== ABHD15 (Protein ABHD15) in Homo sapiens [Q6UXT9] ==

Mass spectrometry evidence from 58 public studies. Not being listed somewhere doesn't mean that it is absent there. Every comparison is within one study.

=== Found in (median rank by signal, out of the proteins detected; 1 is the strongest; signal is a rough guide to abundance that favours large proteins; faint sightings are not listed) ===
  adipocytes	no. 1100 of 3700 (2 studies, 1000 to 1200)
  SW1463 cells	no. 2700 of 8600 (1 study)
  cultured adipocytes	no. 2300 of 6000 (1 study)
  CD4+ CAR-T cells	no. 2200 of 5100 (1 study)
  hepatocytes	no. 2300 of 4500 (5 studies, 2100 to 2500)
  subcutaneous adipose tissue	no. 2300 of 3900 (3 studies, 1400 to 3800)
  A375 cells	no. 3500 of 9000 (1 study)
  microglia	no. 3300 of 7200 (1 study)
  pancreatic islets	no. 3400 of 6900 (1 study)
  liver spheroids	no. 3300 of 5900 (1 study)
  thoracic aorta	no. 3700 of 6800 (1 study)
  D283 Med cells	no. 4500 of 9600 (1 study)
  HCT116 cells	no. 4300 of 8800 (2 studies, 3300 to 5300)
  SEM cells	no. 4400 of 8100 (1 study)
  liver	no. 3500 of 5100 (7 studies, 2200 to 4100)
  Huh7 cells (Homo sapiens with MERS coronavirus)	no. 4100 of 6900 (1 study)
  Huh7 cells	no. 4200 of 7400 (3 studies, 4100 to 5100)
  HepG2 cells	no. 3900 of 6200 (2 studies, 3000 to 4800)
  HEK293 cells	no. 4500 of 8100 (2 studies, 3800 to 5200)
  HAP1 cells	no. 5100 of 7800 (4 studies, 3100 to 6400)
  CD4+ T cells	no. 5000 of 7700 (1 study)
  Huh7 cells (Homo sapiens with Severe acute respiratory syndrome coronavirus 2)	no. 5200 of 7600 (1 study)
  JJN-3 cells	no. 5600 of 8400 (1 study)
  PANC-1 cells	no. 5600 of 8500 (2 studies, 5500 to 5800)
  A549 cells	no. 5500 of 8100 (4 studies, 3300 to 6400)
  Flp-In T-REx 293 cells	no. 5700 of 8300 (1 study)
  NCI-H929 cells	no. 5800 of 8500 (1 study)
  iPSC-derived macrophages	no. 6200 of 9100 (1 study)

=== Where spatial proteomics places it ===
  endoplasmic reticulum (UniProt gives secreted)	THP-1 cells

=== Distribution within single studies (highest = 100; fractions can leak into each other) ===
  hepatocytes 100, Kupffer cells 5
  TALL-104 cells 100, Kasumi-10 cells 100, MHH-CALL-3 cells 86, NALM-6 cells 81, down to CCRF-SB cells 19
  adipocytes 100, white adipose tissue 72, stromal vascular fraction 33

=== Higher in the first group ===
  rosiglitazone vs solvent control — adipocytes differentiated in culture from stromal vascular fraction cells of human subcutaneous adipose tissue — quantified only in rosiglitazone (n=7)
  ATP5F1B knockout vs wild type — human HEK293 cells — quantified only in ATP5F1B KO (n=3)
  induced hepatocytes vs iPSCs, both control — induced hepatocytes differentiated from human iPSCs in culture vs human induced pluripotent stem cells — quantified only in iHep control (n=5)
  long-term estrogen-deprived (LTED) cells in their own estrogen-free medium vs parental cells in normal medium — human MCF7 breast cancer cells — 1.8x (n=3)
  rosiglitazone vs DMSO (8 days) — in vitro differentiated human SGBS adipocytes — 1.9x (n=3)
  10 µM TBBPS vs DMSO (8 days) — in vitro differentiated human SGBS adipocytes — 1.8x (n=4)
  10 µM TCBPS vs DMSO (8 days) — in vitro differentiated human SGBS adipocytes — 1.5x (n=4)
  reconditioning with whole blood vs decellularized — tissue-engineered human veins — 1.8x (n=15)

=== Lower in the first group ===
  IFN-beta deltaS13 10x vs mock — human A549 lung epithelial cells carrying an ISG15-promoter Renilla reporter (AIR cells) — 1.8x (n=3)
  triple-negative breast tumor vs matched adjacent non-tumor tissue — surgically resected breast tissue from patients with triple-negative breast cancer — 7.6x (n=9)

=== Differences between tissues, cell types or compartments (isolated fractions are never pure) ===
  primary adipocytes vs stromal vascular fraction — Homo sapiens — 3x higher (n=7)
  membrane/organelle fraction vs cytosol, resting cells — Homo sapiens CD4+ T cells — 3.3x higher (n=3)
  hepatic stellate cells vs hepatocytes — Homo sapiens — quantified only in Hepatocytes (n=3)
  liver sinusoidal endothelial cells vs hepatocytes — Homo sapiens — quantified only in Hepatocytes (n=3)
  islets vs exocrine tissue, non-pregnant — Homo sapiens — 2.7x higher (n=6)
  visceral vs subcutaneous adipose tissue — Homo sapiens — 1.9x lower (n=32)
  whole adipose tissue vs stromal vascular fraction — Homo sapiens — 2.3x higher (n=7)

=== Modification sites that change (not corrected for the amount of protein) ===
  S434 phosphorylation (Q6UXT9): 2 µM rosiglitazone vs solvent control — differentiated human SGBS adipocytes at day 12 — 27x higher (n=4)